## SCO4137 DUF47 domain-containing protein, Streptomyces coelicolor

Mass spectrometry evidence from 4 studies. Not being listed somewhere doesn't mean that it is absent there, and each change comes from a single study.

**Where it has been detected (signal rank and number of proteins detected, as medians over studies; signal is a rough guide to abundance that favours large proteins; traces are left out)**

- cultured cells; no. 980 of 1800 (4 studies, 760 to 1300)

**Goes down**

- strain 2H1I vs wild type, in Streptomyces coelicolor colonies grown on SFM agar: 1.6× (n=3)
- strain 9H1A vs wild type, in Streptomyces coelicolor colonies grown on SFM agar: 1.7× (n=3)